Gallus gallus NELFA – HDAg domain-containing protein [F1NCM6]

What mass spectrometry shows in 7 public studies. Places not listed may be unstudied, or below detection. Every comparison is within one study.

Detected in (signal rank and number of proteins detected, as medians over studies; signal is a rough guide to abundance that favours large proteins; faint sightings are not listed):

• midbrain [rank 1300 of 5800 (1 study)]
• bursa of Fabricius (Gallus gallus with Reticuloendotheliosis virus) [rank 1300 of 5600 (1 study)]
• DT40 cells [rank 2000 of 5100 (2 studies, 1600 to 2500)]
• chondrogenic micromass culture [rank 2800 of 5900 (1 study)]
• brain [rank 3900 of 6300 (1 study)]

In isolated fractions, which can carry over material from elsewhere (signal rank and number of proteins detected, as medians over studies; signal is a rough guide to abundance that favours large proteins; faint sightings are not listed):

• DT40 cells, chromatin [rank 1400 of 5700 (1 study)]

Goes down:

• day 15 vs day 1 of chondrogenic culture [chondrogenic micromass cultures from chicken embryonic limb bud chondroprogenitor cells]: 2.5× (n=3)

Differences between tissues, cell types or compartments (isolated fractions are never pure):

• migrasomes (collagen) vs cell body [Gallus gallus embryo cells]: 1.9× lower (n=3)
• migrasomes (trypsin) vs cell body [Gallus gallus embryo cells]: 1.9× lower (n=2)